Title: FGG (Fibrinogen C-terminal domain-containing protein), Cavia porcellus

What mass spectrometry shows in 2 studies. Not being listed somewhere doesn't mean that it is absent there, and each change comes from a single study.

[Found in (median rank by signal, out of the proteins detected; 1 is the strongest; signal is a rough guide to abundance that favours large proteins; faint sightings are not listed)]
- choroid	no. 680 of 6700 (1 study)
- sclera	no. 790 of 6100 (1 study)
- cochlea	no. 750 of 1300 (1 study)